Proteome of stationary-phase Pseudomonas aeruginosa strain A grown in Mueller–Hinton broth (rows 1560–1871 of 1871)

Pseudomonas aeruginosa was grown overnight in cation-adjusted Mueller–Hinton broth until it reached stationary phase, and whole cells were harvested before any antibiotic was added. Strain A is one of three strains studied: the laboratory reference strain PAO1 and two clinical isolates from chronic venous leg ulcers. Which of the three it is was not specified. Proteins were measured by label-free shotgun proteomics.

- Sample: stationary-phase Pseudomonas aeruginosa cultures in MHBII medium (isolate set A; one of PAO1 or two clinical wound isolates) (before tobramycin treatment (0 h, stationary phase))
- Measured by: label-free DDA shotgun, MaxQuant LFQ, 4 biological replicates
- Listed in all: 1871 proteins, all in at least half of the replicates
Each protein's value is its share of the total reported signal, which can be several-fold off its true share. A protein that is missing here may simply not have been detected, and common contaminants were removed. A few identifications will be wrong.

Probable transcriptional regulator (PA5301) [Q9HTQ3]: 12 ppm; Probable glycosyl hydrolase (PA2160) [Q9I1V5]: 12 ppm; CsaA protein (csaA) [Q9HZ19]: 12 ppm, detected in 3 of 4; Anthranilate phosphoribosyltransferase (trpD) [P20574]: 12 ppm; Ribosomal RNA small subunit methyltransferase A (rsmA) [Q9I5U5]: 12 ppm, detected in 3 of 4; Uncharacterized protein (PA0418) [Q9I695]: 12 ppm; Lipoprotein (PA5340) [Q9HTL8]: 12 ppm, detected in 3 of 4; Type 4 fimbrial biogenesis protein PilZ (pilZ) [G3XCZ3]: 12 ppm, detected in 3 of 4; Probable transcriptional regulator (PA0784) [Q9I5F4]: 12 ppm; nicotinamidase (PA4918) [Q9HUP5]: 12 ppm; Class I SAM-dependent methyltransferase (PA1040) [Q9I4T4]: 12 ppm, detected in 3 of 4; Selenocysteine-specific elongation factor (selB) [Q9HV02]: 12 ppm, detected in 3 of 4; Probable transcriptional regulator (PA3034) [Q9HZH4]: 12 ppm; PhnB-like domain-containing protein (PA1358) [Q9I3Y6]: 11 ppm, detected in 3 of 4; Helicase (PA5347) [Q9HTL1]: 11 ppm; N-acetyltransferase domain-containing protein (PA2544) [Q9I0U0]: 11 ppm; CoA transferase (PA3733) [Q9HXQ9]: 11 ppm; DUF4823 domain-containing protein (PA2955) [Q9HZP3]: 11 ppm, detected in 3 of 4; B-type flagellar hook-associated protein 2 (fliD) [Q9K3C5]: 11 ppm; Probable chemotaxis transducer (PA1930) [Q9I2H4]: 11 ppm; tRNA modification GTPase MnmE (mnmE) [Q9HT07]: 11 ppm; Phosphate import ATP-binding protein PstB (pstB) [Q51546]: 11 ppm; Probable toxin transporter (PA4143) [Q9HWN8]: 11 ppm; Glucose-6-phosphate 1-dehydrogenase (zwf) [Q9HTC7]: 11 ppm, detected in 3 of 4; Ribosomal large subunit pseudouridine synthase D (rluD) [P33640]: 10 ppm, detected in 3 of 4; Glutathione S-transferase family protein (PA3855) [Q9HXF1]: 10 ppm, detected in 3 of 4; Probable short-chain dehydrogenase (PA1066) [Q9I4Q8]: 10 ppm.
Phosphocarrier protein HPr (ptsH) [Q9HVV2]: 10 ppm, detected in 3 of 4; Protein PilI (pilI) [P43502]: 10 ppm, detected in 3 of 4; Recombination protein RecR (recR) [Q9I3H9]: 10 ppm, detected in 3 of 4; 3-isopropylmalate dehydratase large subunit (leuC) [Q9HZA3]: 10 ppm, detected in 3 of 4; Acylphosphatase (acyP) [Q9I504]: 10 ppm, detected in 3 of 4; HDOD domain-containing protein (PA0356) [Q9I6D7]: 10 ppm, detected in 3 of 4; 8-amino-7-oxononanoate synthase (bioF) [Q9I617]: 10 ppm, detected in 3 of 4; 3-deoxy-D-manno-octulosonic acid transferase (waaA) [Q9HUH7]: 10 ppm, detected in 3 of 4; Probable glycosyl transferase (PA1014) [Q9I4V9]: 10 ppm, detected in 2 of 4; Two-component sensor CbrA (cbrA) [Q9HV74]: 9.9 ppm; Uncharacterized protein PA3808 (PA3808) [Q51384]: 9.9 ppm, detected in 3 of 4; Cytidylate kinase (cmk) [Q9HZ70]: 9.9 ppm, detected in 3 of 4; Oligopeptidase A (prlC) [Q9I765]: 9.9 ppm, detected in 3 of 4; Ribonucleoside-diphosphate reductase subunit beta (nrdB) [Q9I4I2]: 9.8 ppm, detected in 3 of 4; Two-component response regulator, CopR (copR) [Q9I034]: 9.8 ppm; Ribosomal RNA small subunit methyltransferase G (rsmG) [Q9HT10]: 9.7 ppm, detected in 3 of 4; POTRA domain-containing protein (PA0040) [Q9I792]: 9.7 ppm, detected in 3 of 4; VOC domain-containing protein (PA3956) [Q9HX60]: 9.7 ppm, detected in 3 of 4; Uncharacterized protein (PA4577) [Q9HVK7]: 9.7 ppm, detected in 3 of 4; Cytochrome c domain-containing protein (PA4371) [Q9HW31]: 9.7 ppm; RNA pyrophosphohydrolase (rppH) [Q9X4P2]: 9.7 ppm, detected in 3 of 4; Scaffold protein FimL (fimL) [Q9I2S3]: 9.6 ppm; Uncharacterized protein (PA4570) [Q9HVL4]: 9.6 ppm, detected in 2 of 4; AAA family ATPase (PA2875) [Q9HZX1]: 9.6 ppm; Probable acyl-CoA dehydrogenase (PA0507) [Q9I611]: 9.5 ppm, detected in 3 of 4; histidine kinase (roxS) [Q9HVS7]: 9.4 ppm; NADH-quinone oxidoreductase subunit H (nuoH) [Q9I0J5]: 9.4 ppm, detected in 3 of 4.
Peroxiredoxin (PA1203) [Q9I4D5]: 9.3 ppm, detected in 3 of 4; Peptidase M48 domain-containing protein (PA0277) [Q9I6L3]: 9.3 ppm, detected in 2 of 4; LysM domain-containing protein (PA0020) [Q9I7A7]: 9.3 ppm, detected in 2 of 4; N-acetyltransferase domain-containing protein (PA1943) [Q9I2G1]: 9.2 ppm; UPF0502 protein PA3453 (PA3453) [Q9HYF3]: 9.1 ppm, detected in 2 of 4; Glutathione hydrolase proenzyme (ggt) [Q9I406]: 9.1 ppm, detected in 2 of 4; Cyclic nucleotide-binding/CBS domain-containing protein (PA3233) [Q9HZ07]: 9 ppm; VWA domain-containing protein (PA2705) [Q9I0D7]: 9 ppm, detected in 3 of 4; Penicillin-binding protein 1B (mrcB) [G3XD31]: 9 ppm, detected in 3 of 4; Ornithine carbamoyltransferase, anabolic (argF) [P11724]: 9 ppm, detected in 3 of 4; Probable ATP-binding component of ABC transporter (PA5252) [Q9HTU2]: 8.9 ppm; Band 7 domain-containing protein (PA1791) [Q9I2V1]: 8.9 ppm, detected in 3 of 4; Ribosomal RNA large subunit methyltransferase G (rlmG) [Q9HVH4]: 8.9 ppm, detected in 3 of 4; Probable hydrolase (PA2698) [Q9I0E4]: 8.9 ppm; Anti-sigma factor FoxR (foxR) [Q9I115]: 8.9 ppm, detected in 3 of 4; Probable ATP-binding component of ABC transporter (PA3672) [Q9HXW8]: 8.8 ppm, detected in 3 of 4; Probable ATP-dependent helicase (PA3297) [Q9HYU6]: 8.8 ppm, detected in 3 of 4; DUF2076 domain-containing protein (PA3952) [Q9HX64]: 8.8 ppm, detected in 3 of 4; tRNA 5-methylaminomethyl-2-thiouridine biosynthesis bifunctional protein MnmC (mnmC) [Q9HYF0]: 8.7 ppm, detected in 2 of 4; N-acetylmuramoyl-L-alanine amidase (ampDh3) [Q9I5D1]: 8.7 ppm; Thiol:disulfide interchange protein DsbG (dsbG) [Q9I106]: 8.6 ppm, detected in 2 of 4; HPt domain-containing protein (PA0991) [Q9I4X8]: 8.6 ppm, detected in 3 of 4; 3-carboxy-cis,cis-muconate cycloisomerase (pcaB) [Q9I6Q8]: 8.5 ppm, detected in 3 of 4; 5-carboxy-2-hydroxymuconate semialdehyde dehydrogenase (hpcC) [Q9HWQ8]: 8.5 ppm, detected in 2 of 4; S-formylglutathione hydrolase (PA3628) [Q9HY02]: 8.5 ppm, detected in 3 of 4; Probable transcriptional regulator (PA3133) [Q9HZ91]: 8.4 ppm; Ribonuclease HI (rnhA) [Q9I2S9]: 8.4 ppm.
Adenosine 5'-phosphosulfate reductase (cysH) [O05927]: 8.4 ppm; Lon N-terminal domain-containing protein (PA4012) [Q9HX15]: 8.3 ppm, detected in 3 of 4; Class I SAM-dependent methyltransferase (PA4075) [Q9HWV3]: 8.3 ppm, detected in 3 of 4; Thioesterase domain-containing protein (PA4440) [Q9HVX5]: 8.3 ppm, detected in 2 of 4; TIGR02647 family protein (PA5271) [Q9HTS9]: 8.3 ppm; Bacterial bifunctional deaminase-reductase C-terminal domain-containing protein (PA3469) [Q9HYD7]: 8.3 ppm, detected in 3 of 4; Phosphotransferase system transporter enzyme I, FruI (fruI) [Q9HY55]: 8.2 ppm, detected in 3 of 4; histidine kinase (amgS) [Q9HTZ0]: 8.2 ppm; Uncharacterized protein (PA4579) [Q9HVK5]: 8.2 ppm, detected in 2 of 4; Probable Resistance-Nodulation-Cell Division (RND) efflux transporter (mexI) [Q9HWH4]: 8.1 ppm, detected in 2 of 4; Probable two-component sensor (PA4398) [Q9HW08]: 8.1 ppm, detected in 3 of 4; Probable cysteine desulfurase (csd) [Q9HXX3]: 8.1 ppm, detected in 2 of 4; Probable transcriptional regulator (PA1015) [Q9I4V8]: 8 ppm; Precorrin-6Y C(5,15)-methyltransferase [decarboxylating] (cobL) [Q9HZU0]: 8 ppm; DUF1883 domain-containing protein (PA1840) [Q9I2Q5]: 8 ppm, detected in 3 of 4; Uncharacterized protein (PA3238) [Q9HZ02]: 8 ppm; DUF4824 family protein (PA0735) [Q9I5J4]: 8 ppm, detected in 3 of 4; Effector EagT6 (eagT6) [Q9I738]: 8 ppm, detected in 3 of 4; Mechanosensing system component YbdG (PA3468) [Q9HYD8]: 7.9 ppm, detected in 3 of 4; Thiol:disulfide interchange protein DsbD 1 (dsbD1) [Q9HUW5]: 7.9 ppm; HDOD domain-containing protein (PA4955) [Q9HUL0]: 7.9 ppm; NGG1p interacting factor NIF3 (PA3762) [Q9HXN3]: 7.7 ppm, detected in 3 of 4; Holliday junction branch migration complex subunit RuvB (ruvB) [Q51426]: 7.6 ppm, detected in 3 of 4; GST N-terminal domain-containing protein (PA0467) [Q9I651]: 7.6 ppm; Cell shape-determining protein MreC (mreC) [Q9HVU1]: 7.6 ppm, detected in 3 of 4; Protein YjdM (PA0128) [Q9I704]: 7.6 ppm, detected in 2 of 4; Probable ATP-binding component of ABC transporter (PA3187) [Q9HZ51]: 7.5 ppm, detected in 2 of 4.
tRNA (guanine-N(7)-)-methyltransferase (trmB) [Q9I6B3]: 7.4 ppm; DUF2064 domain-containing protein (PA3354) [Q9HYP2]: 7.3 ppm, detected in 2 of 4; BfmR (bfmR) [Q9HWS7]: 7.3 ppm, detected in 3 of 4; GGDEF domain-containing protein (PA2771) [Q9I072]: 7.3 ppm, detected in 3 of 4; GTP cyclohydrolase-2 (ribA) [Q9HWY1]: 7.3 ppm, detected in 3 of 4; Endonuclease/exonuclease/phosphatase domain-containing protein (PA5488) [Q9HT83]: 7.3 ppm, detected in 2 of 4; Pyoverdine export ATP-binding/permease protein PvdT (pvdT) [Q9I190]: 7.3 ppm; Probable aldehyde dehydrogenase (PA4899) [Q9HUR4]: 7.3 ppm, detected in 3 of 4; Lipoprotein (PA5502) [Q9HT71]: 7.2 ppm, detected in 3 of 4; Polyamine transport protein PotH (spuG) [Q9I6I8]: 7.1 ppm, detected in 3 of 4; Oligoribonuclease (orn) [P57665]: 7.1 ppm; Acyl-CoA thioesterase (PA3130) [Q9HZ94]: 7.1 ppm, detected in 3 of 4; Probable cation-transporting P-type ATPase (PA1429) [Q9I3R5]: 7.1 ppm, detected in 3 of 4; peptidoglycan glycosyltransferase (PA0788) [Q9I5F0]: 7.1 ppm; Probable N-acetyltransferase (PA0478) [Q9I640]: 7 ppm, detected in 2 of 4; Probable transcriptional regulator (PA5179) [Q9HU10]: 7 ppm, detected in 3 of 4; Alpha-1,6-rhamnosyltransferase MigA (migA) [Q9I5M1]: 6.9 ppm, detected in 3 of 4; Hemin import ATP-binding protein HmuV (hmuV) [O68877]: 6.9 ppm, detected in 3 of 4; Lipoprotein (PA0126) [Q9I706]: 6.9 ppm; tRNA threonylcarbamoyladenosine biosynthesis protein TsaB (PA3685) [Q9HXV5]: 6.9 ppm; Probable AMP-binding enzyme (PA1997) [Q9I2B2]: 6.9 ppm, detected in 2 of 4; Phosphoribosyl-AMP cyclohydrolase (hisI) [Q9HUB7]: 6.9 ppm, detected in 2 of 4; Probable transcriptional regulator (PA1403) [Q9I3U1]: 6.9 ppm; Dyp-type peroxidase C-terminal domain-containing protein (PA2765) [Q9I078]: 6.8 ppm; Filamentous haemagglutinin FhaB/tRNA nuclease CdiA-like TPS domain-containing protein (PA2462) [Q9I120]: 6.7 ppm, detected in 2 of 4; Segregation and condensation protein B (PA3197) [Q9HZ43]: 6.7 ppm; Probable sensor/response regulator hybrid (PA2824) [Q9I019]: 6.7 ppm.
TonB3 (tonB3) [Q9I698]: 6.7 ppm, detected in 3 of 4; Probable ATP-binding component of ABC transporter (PA2408) [Q9I173]: 6.5 ppm; Probable AMP-binding enzyme (PA4198) [Q9HWI3]: 6.5 ppm, detected in 2 of 4; 3(2),5-bisphosphate nucleotidase CysQ (cysQ) [Q9HU14]: 6.5 ppm, detected in 3 of 4; Probable two-component response regulator (PA1397) [Q9I3U7]: 6.5 ppm; HlyC/CorC family transporter (PA5362) [Q9HTJ8]: 6.4 ppm; Probable transcriptional regulator (PA2665) [Q9I0H3]: 6.4 ppm; Probable thioesterase (PA2411) [Q9I170]: 6.4 ppm, detected in 3 of 4; Major exported protein (hcpA) [Q9HI36]: 6.4 ppm, detected in 2 of 4; Ribonuclease 3 (rnc) [Q9XCX9]: 6.4 ppm; 7,8-dihydroneopterin aldolase (folB) [Q9I5V5]: 6.4 ppm, detected in 3 of 4; Stringent starvation protein B (sspB) [Q9HVY8]: 6.3 ppm; 6-phosphogluconolactonase (pgl) [Q9X2N2]: 6.2 ppm, detected in 2 of 4; Methyltransferase type 11 domain-containing protein (PA5459) [Q9HTB1]: 6.2 ppm, detected in 3 of 4; DUF2157 domain-containing protein (PA0736) [Q9I5J3]: 6.2 ppm, detected in 2 of 4; Sulfurtransferase TusD homolog (tusD) [Q9I0N3]: 6.2 ppm, detected in 2 of 4; Serine/threonine protein kinase (PA5006) [Q9HUF9]: 6.2 ppm, detected in 2 of 4; PNPLA domain-containing protein (PA1640) [Q9I385]: 6.2 ppm, detected in 3 of 4; PslI (pslI) [Q9I1N0]: 6.1 ppm, detected in 2 of 4; Probable transcriptional regulator (PA3921) [Q9HX92]: 6.1 ppm; Glyceraldehyde-3-phosphate dehydrogenase (gap) [P27726]: 6.1 ppm, detected in 3 of 4; HTH cro/C1-type domain-containing protein (PA3056) [Q9HZF2]: 6 ppm; Ribokinase (rbsK) [Q9I2F4]: 6 ppm, detected in 3 of 4; tRNA threonylcarbamoyladenosine biosynthesis protein TsaE (PA4948) [Q9HUL6]: 6 ppm, detected in 2 of 4; Probable outer membrane protein (opmD) [Q9HWH3]: 6 ppm, detected in 2 of 4; 4-hydroxyphenylacetate 3-monooxygenase oxygenase component (hpaB) [Q9HWT7]: 5.9 ppm, detected in 2 of 4; Probable heat shock protein (Hsp90 family) (PA1068) [Q9I4Q6]: 5.9 ppm.
Transcriptional regulator MetR (metR) [Q9HY39]: 5.9 ppm; Lipoprotein (PA4058) [Q9HWX0]: 5.8 ppm, detected in 2 of 4; FAD:protein FMN transferase (PA2993) [Q9HZL2]: 5.8 ppm, detected in 3 of 4; NADP-dependent oxidoreductase domain-containing protein (PA4992) [Q9HUH3]: 5.7 ppm, detected in 2 of 4; RNA helicase DbpA (dbpA) [Q9I663]: 5.7 ppm; Methionine biosynthesis protein MetW (PA0389) [Q9I6A6]: 5.7 ppm, detected in 2 of 4; Pesticin C-terminal domain-containing protein (PA2223) [Q9I1P6]: 5.7 ppm, detected in 3 of 4; 3-deoxy-manno-octulosonate cytidylyltransferase (kdsB) [Q9HZM5]: 5.6 ppm, detected in 2 of 4; HTH-type transcriptional regulator ArgR (argR) [G3XCU2]: 5.6 ppm; Lipid-A-disaccharide synthase (lpxB) [Q9HXY8]: 5.6 ppm, detected in 3 of 4; N-acetyltransferase domain-containing protein (PA3945) [Q9HX71]: 5.6 ppm; Probable aldolase (PA3131) [Q9HZ93]: 5.6 ppm, detected in 3 of 4; BfiR (bfiR) [Q9HWI5]: 5.6 ppm, detected in 2 of 4; Glycolipid-binding domain-containing protein (PA1994) [Q9I2B5]: 5.4 ppm, detected in 2 of 4; Enolase-phosphatase E1 (mtnC) [Q9I340]: 5.4 ppm, detected in 3 of 4; Probable transcriptional regulator (PA0535) [Q9I601]: 5.4 ppm, detected in 3 of 4; Probable glutathione S-transferase (PA1655) [Q9I370]: 5.3 ppm, detected in 2 of 4; SnoaL-like domain-containing protein (PA3856) [Q9HXF0]: 5.2 ppm, detected in 2 of 4; Methyltransferase (PA4059) [Q9HWW9]: 5.1 ppm; Lipopolysaccharide biosynthetic protein LpxO1 (lpxO1) [Q9HVQ9]: 5.1 ppm, detected in 3 of 4; cyclic-guanylate-specific phosphodiesterase (PA3825) [Q9HXH7]: 5.1 ppm, detected in 3 of 4; Probable ATP-dependent RNA helicase (PA3950) [Q9HX66]: 5.1 ppm; AsmA domain-containing protein (PA4879) [Q9HUT4]: 5.1 ppm, detected in 3 of 4; Penicillin acylase family protein (PA0305) [Q9I6I6]: 5.1 ppm, detected in 2 of 4; Probable transcriptional regulator (PA3260) [Q9HYY0]: 5 ppm, detected in 2 of 4; Protein-arginine rhamnosyltransferase (earP) [Q9HZZ1]: 5 ppm, detected in 2 of 4; Flagellar protein FliL (PA1442) [Q9I3Q5]: 5 ppm, detected in 2 of 4.
Aliphatic amidase regulator (amiR) [P10932]: 5 ppm, detected in 2 of 4; Second ferric pyoverdine receptor FpvB (fpvB) [Q9HWL3]: 5 ppm, detected in 2 of 4; UPF0157 protein PA4798 (PA4798) [Q9HV11]: 4.9 ppm, detected in 2 of 4; Pilus assembly protein PilZ (PA3353) [Q9HYP3]: 4.8 ppm, detected in 2 of 4; Two-component response regulator KdpE (kdpE) [Q9I388]: 4.8 ppm, detected in 2 of 4; NADPH-dependent 7-cyano-7-deazaguanine reductase (queF) [Q9I037]: 4.8 ppm; GTPase HflX (hflX) [Q9HUM1]: 4.8 ppm, detected in 2 of 4; UPF0225 protein PA1039 (PA1039) [Q9I4T5]: 4.7 ppm, detected in 2 of 4; DNA polymerase III subunit epsilon (dnaQ) [G3XD54]: 4.7 ppm, detected in 3 of 4; Membrane-bound lytic murein transglycosylase A (PA1222) [Q9I4B6]: 4.7 ppm; 3-isopropylmalate dehydratase (PA3289) [Q9HYV4]: 4.7 ppm, detected in 2 of 4; Pyoverdine export membrane fusion protein PvdR (pvdR) [Q9I191]: 4.6 ppm, detected in 3 of 4; CoA transferase (PA1188) [Q9I4F0]: 4.6 ppm, detected in 3 of 4; Probable short-chain dehydrogenase (PA0658) [Q9I5R3]: 4.6 ppm; Probable two-component sensor (PA2571) [Q9I0R5]: 4.6 ppm, detected in 2 of 4; Phosphatidylglycerol--prolipoprotein diacylglyceryl transferase (lgt) [Q9I6F2]: 4.5 ppm; Spermidine-binding periplasmic protein SpuE (spuE) [Q9I6J0]: 4.5 ppm, detected in 2 of 4; Probable hydrolase (PA2067) [Q9I248]: 4.5 ppm, detected in 2 of 4; Probable 3-hydroxyacyl-CoA dehydrogenase (PA1628) [Q9I394]: 4.4 ppm, detected in 3 of 4; Probable sodium/hydrogen antiporter (PA3739) [Q9HXQ5]: 4.4 ppm, detected in 3 of 4; Hydroxyacylglutathione hydrolase (gloB) [Q9I2T1]: 4.4 ppm, detected in 2 of 4; D-lactate dehydrogenase (Fermentative) (ldhA) [Q9I530]: 4.4 ppm, detected in 2 of 4; Probable oxidoreductase (PA5309) [Q9HTP5]: 4.4 ppm, detected in 2 of 4; Dihydrolipoyl dehydrogenase 3 (lpd3) [Q9HUY1]: 4.4 ppm, detected in 2 of 4; 2-dehydro-3-deoxy-phosphogluconate aldolase (eda) [O68283]: 4.3 ppm, detected in 3 of 4; Metallo-beta-lactamase domain-containing protein (PA4348) [Q9HW53]: 4.3 ppm, detected in 2 of 4; Heme-transport protein, PhuT (phuT) [Q9HV90]: 4.3 ppm, detected in 2 of 4.
CinA C-terminal domain-containing protein (PA3618) [Q9HY10]: 4.3 ppm, detected in 2 of 4; Uncharacterized protein YbhP (PA2156) [Q9I1V9]: 4.3 ppm, detected in 2 of 4; Two-component response regulator, ParR (parR) [Q9I2U3]: 4.3 ppm, detected in 3 of 4; Uncharacterized protein (PA1578) [Q9I3D9]: 4.2 ppm; O-methyltransferase (PA1402) [Q9I3U2]: 4.2 ppm; Diguanylate cyclase DgcP (dgcP) [Q9HT84]: 4.1 ppm, detected in 3 of 4; Ribosomal RNA small subunit methyltransferase B (rsmB) [Q9I7A9]: 4.1 ppm, detected in 2 of 4; DUF2802 domain-containing protein (PA1465) [Q9I3P7]: 4.1 ppm, detected in 3 of 4; Histidine kinase (PA4112) [Q9HWR8]: 4.1 ppm, detected in 2 of 4; PslF (pslF) [Q9I1N3]: 3.9 ppm, detected in 2 of 4; Probable acyl-CoA dehydrogenase (PA4435) [Q9HVY0]: 3.9 ppm, detected in 3 of 4; Protein-glutamate methylesterase/protein-glutamine glutaminase 2 (cheB2) [Q9I6V9]: 3.9 ppm, detected in 2 of 4; Flagellar basal-body rod protein FlgG (flgG) [Q9I4P7]: 3.9 ppm, detected in 2 of 4; N-acetyltransferase domain-containing protein (PA1377) [Q9I3W7]: 3.8 ppm, detected in 2 of 4; Biofilm dispersion protein BdlA (bdlA) [Q9I3S1]: 3.8 ppm, detected in 2 of 4; Multifunctional CCA protein (cca) [Q9I5V3]: 3.7 ppm, detected in 3 of 4; Probable chaperone (PA2725) [Q9I0B7]: 3.6 ppm, detected in 3 of 4; 4-diphosphocytidyl-2-C-methyl-D-erythritol kinase (ispE) [P42805]: 3.6 ppm, detected in 2 of 4; Outer membrane assembly lipoprotein YfiO (PA5441) [Q9HTC5]: 3.6 ppm, detected in 2 of 4; L-methionine sulfoximine/L-methionine sulfone acetyltransferase (pitA) [Q9HUU7]: 3.5 ppm, detected in 2 of 4; Transcription elongation factor GreB (greB) [Q9HZY5]: 3.5 ppm, detected in 2 of 4; Probable hydrolase (PA0562) [Q9I5X4]: 3.4 ppm, detected in 2 of 4; DSBA-like thioredoxin domain-containing protein (PA0859) [Q9I582]: 3.4 ppm, detected in 3 of 4; Type 4 fimbrial biogenesis protein PilX (pilX) [Q9HVM9]: 3.4 ppm, detected in 2 of 4; Flagellar M-ring protein (fliF) [Q51463]: 3.4 ppm, detected in 3 of 4; OmpA-like domain-containing protein (PA0078) [Q9I754]: 3.4 ppm, detected in 2 of 4; MOSC domain-containing protein (PA4875) [Q9HUT8]: 3.3 ppm, detected in 2 of 4.
DNA polymerase III subunit delta' (holB) [P52024]: 3.1 ppm, detected in 2 of 4; RecBCD enzyme subunit RecC (recC) [Q9HWB5]: 3.1 ppm; Lipoprotein (PA4326) [Q9HW75]: 3.1 ppm, detected in 2 of 4; RecBCD enzyme subunit RecB (recB) [Q9HWB6]: 3.1 ppm, detected in 3 of 4; Methyltransferase domain-containing protein (PA4803) [Q9HV06]: 3.1 ppm, detected in 2 of 4; Alpha-1,3-rhamnosyltransferase WapR (wapR) [Q9HUG5]: 3.1 ppm, detected in 2 of 4; Probable metallopeptidase (PA4498) [Q9HVS3]: 3 ppm, detected in 2 of 4; 5'-nucleotidase (PA0065) [Q9I767]: 3 ppm; Putative glucose-6-phosphate 1-epimerase (PA3185) [Q9HZ52]: 2.8 ppm, detected in 2 of 4; Nudix hydrolase domain-containing protein (PA3754) [Q9HXP1]: 2.8 ppm, detected in 2 of 4; Probable transcriptional regulator (PA2032) [Q9I283]: 2.7 ppm, detected in 2 of 4; Uncharacterized oxidoreductase PA3106 (PA3106) [Q51576]: 2.7 ppm, detected in 2 of 4; tRNA pseudouridine synthase A (truA) [O87016]: 2.7 ppm, detected in 2 of 4; Thiol:disulfide interchange protein DsbD 2 (dsbD2) [Q9I104]: 2.7 ppm, detected in 2 of 4; Malonate decarboxylase alpha subunit (mdcA) [Q9I6T0]: 2.7 ppm, detected in 3 of 4; Probable transcriptional regulator (PA1504) [Q9I3K8]: 2.7 ppm, detected in 2 of 4; 5-oxoprolinase subunit A 3 (pxpA3) [Q9HVR0]: 2.7 ppm, detected in 2 of 4; Uncharacterized isomerase PA3578 (PA3578) [Q9HY42]: 2.7 ppm, detected in 2 of 4; Dihydrofolate reductase (folA) [Q9I6E3]: 2.6 ppm, detected in 2 of 4; ATP-dependent Clp protease adapter protein ClpS (clpS) [Q9I0L7]: 2.6 ppm, detected in 3 of 4; Pyocin S5 (pyoS5) [Q9I4Y4]: 2.5 ppm, detected in 2 of 4; Sulfate transport protein CysW (cysW) [Q9I6K9]: 2.5 ppm, detected in 2 of 4; Biopolymer transporter ExbD (PA2982) [Q9HZM2]: 2.5 ppm, detected in 2 of 4; HTH-type transcriptional regulator HexR (hexR) [O68281]: 2.5 ppm, detected in 2 of 4; Transcriptional regulator BrlR (brlR) [Q9HUT5]: 2.3 ppm, detected in 2 of 4; Alkaline protease secretion protein AprF (aprF) [Q03027]: 2.3 ppm, detected in 2 of 4; Phospholipid/glycerol acyltransferase domain-containing protein (PA3267) [Q9HYX4]: 2.2 ppm, detected in 2 of 4.
VacJ family lipoprotein (PA3239) [Q9HZ01]: 2.2 ppm, detected in 2 of 4; 1-acyl-sn-glycerol-3-phosphate acyltransferase (lptA) [Q9I7C1]: 2.2 ppm, detected in 2 of 4; Probable hydrolase (PA5281) [Q9HTS3]: 2.2 ppm, detected in 2 of 4; DJ-1/PfpI domain-containing protein (PA2719) [Q9I0C3]: 2.2 ppm, detected in 3 of 4; Probable transcriptional regulator (PA3124) [Q9HZA0]: 2.2 ppm, detected in 2 of 4; Probable transcriptional regulator (PA2692) [Q9I0F0]: 2.2 ppm, detected in 2 of 4; Probable transcriptional regulator (PA0120) [Q9I712]: 2.2 ppm, detected in 2 of 4; Uncharacterized Nudix hydrolase PA4841 (PA4841) [Q9HUW9]: 2.2 ppm, detected in 2 of 4; Nuclease SbcCD subunit D (sbcD) [Q9HWB9]: 2.1 ppm, detected in 2 of 4; Guanylate kinase (gmk) [Q9HTM2]: 2.1 ppm, detected in 2 of 4; Probable Resistance-Nodulation-Cell Division (RND) efflux membrane fusion protein (PA2528) [Q9I0V5]: 2.1 ppm, detected in 2 of 4; Probable permease of ABC transporter (PA0605) [Q9I5T3]: 2 ppm, detected in 2 of 4; DNA primase (dnaG) [Q9I5W0]: 2 ppm, detected in 3 of 4; Transmembrane protein (PA1652) [Q9I373]: 1.9 ppm, detected in 2 of 4; Dehydrogenase (PA0943) [Q9I515]: 1.9 ppm, detected in 2 of 4; Probable transcriptional regulator (PA1490) [Q9I3M2]: 1.9 ppm, detected in 2 of 4; Uncharacterized protein PA2024 (PA2024) [P23205]: 1.8 ppm, detected in 2 of 4; Kynurenine formamidase (kynB) [Q9I234]: 1.7 ppm, detected in 2 of 4; Rhamnosyltransferase 2 (rhlC) [Q9I4K5]: 1.7 ppm, detected in 2 of 4; Two-component sensor NtrB (ntrB) [Q9HU60]: 1.7 ppm, detected in 2 of 4; tRNA pseudouridine synthase B (truB) [P72154]: 1.7 ppm, detected in 2 of 4; Probable ATPase (PA0657) [Q9I5R4]: 1.7 ppm, detected in 2 of 4; Uncharacterized protein (PA0384) [Q9I6B1]: 1.6 ppm, detected in 2 of 4; Protein ApaG (apaG) [Q9I5U6]: 1.5 ppm, detected in 2 of 4; Oxygen-dependent choline dehydrogenase (betA) [Q9HTJ2]: 1.5 ppm, detected in 2 of 4; Cytochrome P450 (PA3331) [Q9HYR4]: 1.5 ppm, detected in 2 of 4; DNA replication and repair protein RecF (recF) [Q9I7C3]: 1.5 ppm, detected in 3 of 4.
Probable transcriptional regulator (PA1201) [Q9I4D7]: 1.4 ppm, detected in 3 of 4; Lipoprotein-releasing ABC transporter permease subunit (PA2986) [Q9HZL8]: 1.4 ppm, detected in 2 of 4; S-adenosylmethionine:tRNA ribosyltransferase-isomerase (queA) [Q9HXH8]: 1.4 ppm, detected in 2 of 4; Ribonuclease D (rnd) [Q9I450]: 1.3 ppm, detected in 2 of 4; Probable transcriptional regulator (PA3508) [Q9HYA1]: 1.2 ppm, detected in 2 of 4; Polyamine transport protein PotI (spuH) [Q9I6I7]: 1.2 ppm, detected in 2 of 4; HTH-type transcriptional regulator GntR (gntR) [Q9I1F6]: 1.2 ppm, detected in 2 of 4; Probable binding protein component of ABC transporter (PA1810) [Q9I2T4]: 0.96 ppm, detected in 2 of 4; Methyl-accepting chemotaxis protein CtpH (ctpH) [G3XDA3]: 0.93 ppm, detected in 2 of 4; Uncharacterized protein (PA3720) [Q9HXS1]: 0.86 ppm, detected in 2 of 4; G domain-containing protein (PA0344) [Q9I6E9]: 0.82 ppm, detected in 2 of 4; Dual-specificity RNA methyltransferase RlmN (rlmN) [Q51385]: 0.65 ppm, detected in 2 of 4; XdhC family protein (PA4618) [Q9HVH3]: 0.6 ppm, detected in 3 of 4; Probable transcriptional regulator (PA1759) [Q9I2Y0]: 0.2 ppm, detected in 2 of 4; DNA polymerase III subunit chi (PA3833) [Q9HXH1]: 0.046 ppm, detected in 2 of 4.